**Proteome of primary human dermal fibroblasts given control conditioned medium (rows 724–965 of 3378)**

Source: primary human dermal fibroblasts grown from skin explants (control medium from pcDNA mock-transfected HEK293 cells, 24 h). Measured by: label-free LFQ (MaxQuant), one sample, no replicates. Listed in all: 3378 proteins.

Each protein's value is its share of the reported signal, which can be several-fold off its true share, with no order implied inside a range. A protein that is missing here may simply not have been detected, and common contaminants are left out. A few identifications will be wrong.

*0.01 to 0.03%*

| gene | protein id | name |
| --- | --- | --- |
| ACO1 | P21399 | Cytoplasmic aconitate hydratase |
| ACSL3 | O95573 | Fatty acid CoA ligase Acsl3 |
| ADD1 | P35611 | Alpha-adducin |
| ADK | P55263 | Adenosine kinase |
| AHCYL1 | O43865 | S-adenosylhomocysteine hydrolase-like protein 1 |
| AKAP12 | Q02952 | A-kinase anchor protein 12 |
| AKR7A2 | O43488 | Aflatoxin B1 aldehyde reductase member 2 |
| ALDH1A3 | P47895 | Retinaldehyde dehydrogenase 3 |
| ALDH1B1 | P30837 | Aldehyde dehydrogenase X, mitochondrial |
| ALDH1L2 | Q3SY69 | Mitochondrial 10-formyltetrahydrofolate dehydrogenase |
| ALDH7A1 | P49419 | Alpha-aminoadipic semialdehyde dehydrogenase |
| ANP32B | Q92688 | Acidic leucine-rich nuclear phosphoprotein 32 family member B |
| AP1G1 | O43747 | AP-1 complex subunit gamma-1 |
| AP1M1 | Q9BXS5 | AP-1 complex subunit mu-1 |
| AP2A2 | O94973 | AP-2 complex subunit alpha-2 |
| AP3D1 | O14617 | AP-3 complex subunit delta-1 |
| APEX1 | P27695 | DNA repair nuclease/redox regulator APEX1 |
| APPL2 | Q8NEU8 | DCC-interacting protein 13-beta |
| ARF1 | P84077 | ADP-ribosylation factor 1 |
| ASNS | P08243 | Asparagine synthetase [glutamine-hydrolyzing] |
| ATAD3A | Q9NVI7 | ATPase family AAA domain-containing protein 3A |
| ATP5IF1 | Q9UII2 | ATPase inhibitor, mitochondrial |
| ATP5PD | O75947 | ATP synthase peripheral stalk subunit d, mitochondrial |
| ATP6V1E1 | P36543 | V-type proton ATPase subunit E 1 |
| BAG1 | Q99933 | BAG family molecular chaperone regulator 1 |
| BAG2 | O95816 | BAG family molecular chaperone regulator 2 |
| BASP1 | P80723 | Brain acid soluble protein 1 |
| BLVRA | P53004 | Biliverdin reductase A |
| BZW1 | Q7L1Q6 | eIF5-mimic protein 2 |
| CACYBP | Q9HB71 | Calcyclin-binding protein |
| CBR3 | O75828 | Carbonyl reductase [NADPH] 3 |
| CCDC47 | Q96A33 | PAT complex subunit CCDC47 |
| CD63 | P08962 | CD63 antigen |
| CD99 | P14209 | CD99 antigen |
| CFL2 | Q9Y281 | Cofilin-2 |
| CHMP4A/TM9SF1 | Q9BY43 | Charged multivesicular body protein 4a |
| CHMP4B | Q9H444 | Charged multivesicular body protein 4b |
| CKAP5 | Q14008 | Cytoskeleton-associated protein 5 |
| CNDP2 | Q96KP4 | Cytosolic non-specific dipeptidase |
| CNPY2 | F8VXJ7 | DUF3456 domain-containing protein |
| COPS4 | Q9BT78 | COP9 signalosome complex subunit 4 |
| COPZ1 | P61923 | Coatomer subunit zeta-1 |
| CPNE1 | Q99829 | Copine-1 |
| CRIP2 | P52943 | Cysteine-rich protein 2 |
| CRYZ | Q08257 | Quinone oxidoreductase |
| CSDE1 | O75534 | Cold shock domain-containing protein E1 |
| CSRP1 | P21291 | Cysteine and glycine-rich protein 1 |
| CTSK | P43235 | Cathepsin K |
| CUTA | O60888 | Protein CutA |
| CYP1B1 | Q16678 | Cytochrome P450 1B1 |
| DBN1 | Q16643 | Drebrin |
| DDT/DDTL | P30046 | D-dopachrome decarboxylase |
| DDX19A | Q9NUU7 | ATP-dependent RNA helicase DDX19A |
| DDX39B | Q13838 | Spliceosome RNA helicase DDX39B |
| DDX5 | P17844 | Probable ATP-dependent RNA helicase DDX5 |
| DDX6 | P26196 | Probable ATP-dependent RNA helicase DDX6 |
| DECR1 | Q16698 | 2,4-dienoyl-CoA reductase [(3E)-enoyl-CoA-producing], mitochondrial |
| DHX15 | O43143 | ATP-dependent RNA helicase DHX15 |
| DNAJA1 | P31689 | DnaJ homolog subfamily A member 1 |
| DNM1L | O00429 | Dynamin-1-like protein |
| DYNC1LI2 | O43237 | Cytoplasmic dynein 1 light intermediate chain 2 |
| EFHD2 | Q96C19 | EF-hand domain-containing protein D2 |
| EIF2S2 | P20042 | Eukaryotic translation initiation factor 2 subunit 2 |
| EIF3E | P60228 | Eukaryotic translation initiation factor 3 subunit E |
| EIF3F | O00303 | Eukaryotic translation initiation factor 3 subunit F |
| EIF3G | O75821 | Eukaryotic translation initiation factor 3 subunit G |
| EIF3H | O15372 | Eukaryotic translation initiation factor 3 subunit H |
| EIF3I | Q13347 | Eukaryotic translation initiation factor 3 subunit I |
| EIF3L | Q9Y262 | Eukaryotic translation initiation factor 3 subunit L |
| EIF4A2 | Q14240 | Eukaryotic initiation factor 4A-II |
| EIF4G2 | P78344 | Eukaryotic translation initiation factor 4 gamma 2 |
| EIF4H | Q15056 | Eukaryotic translation initiation factor 4H |
| EIF5B | O60841 | Eukaryotic translation initiation factor 5B |
| EIF6 | P56537 | Eukaryotic translation initiation factor 6 |
| ELOB | Q15370 | Elongin-B |
| EMC1 | Q8N766 | ER membrane protein complex subunit 1 |
| ENO2 | P09104 | Gamma-enolase |
| ETF1 | P62495 | Eukaryotic peptide chain release factor subunit 1 |
| EZR | P15311 | Ezrin |
| FABP5 | Q01469 | Fatty acid-binding protein 5 |
| FAM120A | Q9NZB2 | Constitutive coactivator of PPAR-gamma-like protein 1 |
| FARSB | Q9NSD9 | Phenylalanine--tRNA ligase beta subunit |
| FGF2 | P09038 | Fibroblast growth factor 2 |
| FHL1 | Q13642 | Four and a half LIM domains protein 1 |
| FLII | Q13045 | Protein flightless-1 homolog |
| FUBP1 | Q96AE4 | Far upstream element-binding protein 1 |
| GALNT2 | Q10471 | Polypeptide N-acetylgalactosaminyltransferase 2 |
| GCC2 | Q8IWJ2 | GRIP and coiled-coil domain-containing protein 2 |
| GLB1 | P16278 | Beta-galactosidase |
| GLOD4 | Q9HC38 | Glyoxalase domain-containing protein 4 |
| GLRX3 | O76003 | Glutaredoxin-3 |
| GNB1 | P62873 | Guanine nucleotide-binding protein G(I)/G(S)/G(T) subunit beta-1 |
| GNPDA1 | P46926 | Glucosamine-6-phosphate deaminase 1 |
| GOT1 | P17174 | Aspartate aminotransferase, cytoplasmic |
| GPS1 | Q13098 | COP9 signalosome complex subunit 1 |
| GPX8 | Q8TED1 | Probable glutathione peroxidase 8 |
| GSS | P48637 | Glutathione synthetase |
| GSTK1 | Q9Y2Q3 | Glutathione S-transferase kappa 1 |
| HERC4 | Q5GLZ8 | Probable E3 ubiquitin-protein ligase HERC4 |
| HEXA | P06865 | Beta-hexosaminidase subunit alpha |
| HNRNPA3 | P51991 | Heterogeneous nuclear ribonucleoprotein A3 |
| HNRNPF | P52597 | Heterogeneous nuclear ribonucleoprotein F |
| HSD17B10 | Q99714 | 3-hydroxyacyl-CoA dehydrogenase type-2 |
| HSD17B12 | Q53GQ0 | Very-long-chain 3-oxoacyl-CoA reductase |
| IFI16 | Q16666 | Gamma-interferon-inducible protein 16 |
| IGF2R | P11717 | Cation-independent mannose-6-phosphate receptor |
| ILF2 | Q12905 | Interleukin enhancer-binding factor 2 |
| INF2 | Q27J81 | Inverted formin-2 |
| ITGA2 | P17301 | Integrin alpha-2 |
| ITGA5 | P08648 | Integrin alpha-5 |
| JPT1 | Q9UK76 | Jupiter microtubule associated homolog 1 |
| KANK2 | Q63ZY3 | KN motif and ankyrin repeat domain-containing protein 2 |
| KLC1 | Q07866 | Kinesin light chain 1 |
| KPNA4 | O00629 | Importin subunit alpha-3 |
| LMNB1 | P20700 | Lamin-B1 |
| LMO7 | Q8WWI1 | LIM domain only protein 7 |
| LPXN | O60711 | Leupaxin |
| LRRC15 | Q8TF66 | Leucine-rich repeat-containing protein 15 |
| LRRC47 | Q8N1G4 | Leucine-rich repeat-containing protein 47 |
| MAPK3 | P27361 | Mitogen-activated protein kinase 3 |
| MARCKS | P29966 | Myristoylated alanine-rich C-kinase substrate |
| MPRIP | Q6WCQ1 | Myosin phosphatase Rho-interacting protein |
| MT-CO2 | P00403 | Cytochrome c oxidase subunit 2 |
| MT2A/MT1M/MT1X/… | P02795 | Metallothionein-2 |
| MTAP | Q13126 | S-methyl-5'-thioadenosine phosphorylase |
| MTCH2 | Q9Y6C9 | Mitochondrial carrier homolog 2 |
| MTDH | Q86UE4 | Protein LYRIC |
| MYH14 | Q7Z406 | Myosin-14 |
| MYL1/MYL3 | P05976 | Myosin light chain 1/3, skeletal muscle isoform |
| MYO1E | Q12965 | Unconventional myosin-Ie |
| NAA15 | Q9BXJ9 | N-alpha-acetyltransferase 15, NatA auxiliary subunit |
| NAMPT | P43490 | Nicotinamide phosphoribosyltransferase |
| NCKAP1 | Q9Y2A7 | Nck-associated protein 1 |
| NDRG1 | Q92597 | Protein NDRG1 |
| NDUFS1 | P28331 | NADH-ubiquinone oxidoreductase 75 kDa subunit, mitochondrial |
| NDUFS2 | O75306 | NADH dehydrogenase [ubiquinone] iron-sulfur protein 2, mitochondrial |
| NME1 | P15531 | Nucleoside diphosphate kinase A |
| NMT1 | P30419 | Glycylpeptide N-tetradecanoyltransferase 1 |
| NNT | Q13423 | NAD(P) transhydrogenase, mitochondrial |
| NPC2 | P61916 | NPC intracellular cholesterol transporter 2 |
| NSF | P46459 | Vesicle-fusing ATPase |
| NUCB2 | P80303 | Nucleobindin-2 |
| OGDH | Q02218 | 2-oxoglutarate dehydrogenase complex component E1 |
| PABPC4 | Q13310 | Polyadenylate-binding protein 4 |
| PAFAH1B2 | P68402 | Platelet-activating factor acetylhydrolase IB subunit alpha2 |
| PAK2 | Q13177 | Serine/threonine-protein kinase PAK 2 |
| PARVA | Q9NVD7 | Alpha-parvin |
| PDAP1 | Q13442 | 28 kDa heat- and acid-stable phosphoprotein |
| PDGFRB | P09619 | Platelet-derived growth factor receptor beta |
| PDLIM4 | P50479 | PDZ and LIM domain protein 4 |
| PDLIM5 | Q96HC4 | PDZ and LIM domain protein 5 |
| PFKM | P08237 | ATP-dependent 6-phosphofructokinase, muscle type |
| PFN2 | P35080 | Profilin-2 |
| PGRMC2 | O15173 | Membrane-associated progesterone receptor component 2 |
| PICALM | Q13492 | Phosphatidylinositol-binding clathrin assembly protein |
| PITRM1 | Q5JRX3 | Presequence protease, mitochondrial |
| POFUT1 | Q9H488 | GDP-fucose protein O-fucosyltransferase 1 |
| POGLUT3 | Q7Z4H8 | Protein O-glucosyltransferase 3 |
| POR | P16435 | NADPH--cytochrome P450 reductase |
| PPP1CA | P62136 | Serine/threonine-protein phosphatase PP1-alpha catalytic subunit |
| PRCP | P42785 | Lysosomal Pro-X carboxypeptidase |
| PSMB4 | P28070 | Proteasome subunit beta type-4 |
| PSMB7 | Q99436 | Proteasome subunit beta type-7 |
| PSMD14 | O00487 | 26S proteasome non-ATPase regulatory subunit 14 |
| PSMD4 | P55036 | 26S proteasome non-ATPase regulatory subunit 4 |
| PSMD5 | Q16401 | 26S proteasome non-ATPase regulatory subunit 5 |
| PTMS | P20962 | Parathymosin |
| RAB21 | Q9UL25 | Ras-related protein Rab-21 |
| RALA | P11233 | Ras-related protein Ral-A |
| RECQL | P46063 | ATP-dependent DNA helicase Q1 |
| RHOG | P84095 | Rho-related GTP-binding protein RhoG |
| RTRAF | Q9Y224 | RNA transcription, translation and transport factor protein |
| RUVBL1 | Q9Y265 | RuvB-like 1 |
| RUVBL2 | Q9Y230 | RuvB-like 2 |
| SACM1L | Q9NTJ5 | Phosphatidylinositol-3-phosphatase SAC1 |
| SDCBP | O00560 | Syntenin-1 |
| SEC13 | P55735 | Protein SEC13 homolog |
| SEC24C | P53992 | Protein transport protein Sec24C |
| SEC61A1 | P61619 | Protein transport protein Sec61 subunit alpha isoform 1 |
| SERBP1 | Q8NC51 | SERPINE1 mRNA-binding protein 1 |
| SMS | P52788 | Spermine synthase |
| SNRPA | P09012 | U1 small nuclear ribonucleoprotein A |
| SNX12 | Q9UMY4 | Sorting nexin-12 |
| SNX2 | O60749 | Sorting nexin-2 |
| SPAG9 | O60271 | C-Jun-amino-terminal kinase-interacting protein 4 |
| SQSTM1 | Q13501 | Sequestosome-1 |
| SRM | P19623 | Spermidine synthase |
| SRP72 | O76094 | Signal recognition particle subunit SRP72 |
| SRP9 | P49458 | Signal recognition particle 9 kDa protein |
| SRPRA | P08240 | Signal recognition particle receptor subunit alpha |
| SRSF2 | Q01130 | Serine/arginine-rich splicing factor 2 |
| STT3A | P46977 | Dolichyl-diphosphooligosaccharide--protein glycosyltransferase subunit STT3A |
| SUMO2 | P61956 | Small ubiquitin-related modifier 2 |
| TFG | Q92734 | Protein TFG |
| TMEM263 | Q8WUH6 | Transmembrane protein 263 |
| TMOD3 | Q9NYL9 | Tropomodulin-3 |
| TNFAIP2 | Q03169 | Tumor necrosis factor alpha-induced protein 2 |
| TNKS1BP1 | Q9C0C2 | 182 kDa tankyrase-1-binding protein |
| TNPO1 | Q92973 | Transportin-1 |
| TOM1 | O60784 | Target of Myb1 membrane trafficking protein |
| TPP1 | O14773 | Tripeptidyl-peptidase 1 |
| TPP2 | Q5VZU9 | Tripeptidyl-peptidase 2 |
| TRIP6 | Q15654 | Thyroid receptor-interacting protein 6 |
| TSN | Q15631 | Translin |
| TWF2 | Q6IBS0 | Twinfilin-2 |
| TXNDC17 | Q9BRA2 | Thioredoxin domain-containing protein 17 |
| U2AF2 | P26368 | Splicing factor U2AF 65 kDa subunit |
| UBA6 | A0AVT1 | Ubiquitin-like modifier-activating enzyme 6 |
| UBAP2L | Q14157 | Ubiquitin-associated protein 2-like |
| UBE2L3 | P68036 | Ubiquitin-conjugating enzyme E2 L3 |
| UBQLN1 | Q9UMX0 | Ubiquilin-1 |
| UBR4 | Q5T4S7 | E3 ubiquitin-protein ligase UBR4 |
| UPF1 | Q92900 | Regulator of nonsense transcripts 1 |
| VASP | P50552 | Vasodilator-stimulated phosphoprotein |
| VPS26A | O75436 | Vacuolar protein sorting-associated protein 26A |

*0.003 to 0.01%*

| gene | accession | protein name |
| --- | --- | --- |
| ACOT7 | O00154 | Cytosolic acyl coenzyme A thioester hydrolase |
| ACTR1B | P42025 | Beta-centractin |
| AKR1C2 | P52895 | Aldo-keto reductase family 1 member C2 |
| ARHGEF2 | Q92974 | Rho guanine nucleotide exchange factor 2 |
| CLTB | P09497 | Clathrin light chain B |
| COPS2 | P61201 | COP9 signalosome complex subunit 2 |
| COX6C | P09669 | Cytochrome c oxidase subunit 6C |
| ESYT2 | A0FGR8 | Extended synaptotagmin-2 |
| ETHE1 | O95571 | Persulfide dioxygenase ETHE1, mitochondrial |
| GLRX | P35754 | Glutaredoxin-1 |
| H2BC14/H2BC15/H2BC9/… | Q99879 | Histone H2B type 1-M |
| LIMS1 | P48059 | LIM and senescent cell antigen-like-containing domain protein 1 |
| MAP2K3 | P46734 | Dual specificity mitogen-activated protein kinase kinase 3 |
| MARS1 | P56192 | Methionine--tRNA ligase, cytoplasmic |
| P3H3 | Q8IVL6 | Prolyl 3-hydroxylase 3 |
| PFDN2 | Q9UHV9 | Prefoldin subunit 2 |
| PHPT1 | Q9NRX4 | 14 kDa phosphohistidine phosphatase |
| PPP1R7 | Q15435 | Protein phosphatase 1 regulatory subunit 7 |
| PRKACA | P17612 | cAMP-dependent protein kinase catalytic subunit alpha |
| RAP1GDS1 | P52306 | Rap1 GTPase-GDP dissociation stimulator 1 |
| RO60 | P10155 | RNA-binding protein RO60 |
| SCFD1 | Q8WVM8 | Sec1 family domain-containing protein 1 |
| SCRN1 | Q12765 | Secernin-1 |
| SEC23IP | Q9Y6Y8 | SEC23-interacting protein |
| SUCLG1 | P53597 | Succinate--CoA ligase [ADP/GDP-forming] subunit alpha, mitochondrial |
| SURF4 | O15260 | Surfeit locus protein 4 |
| USP9X | Q93008 | Ubiquitin carboxyl-terminal hydrolase 9X |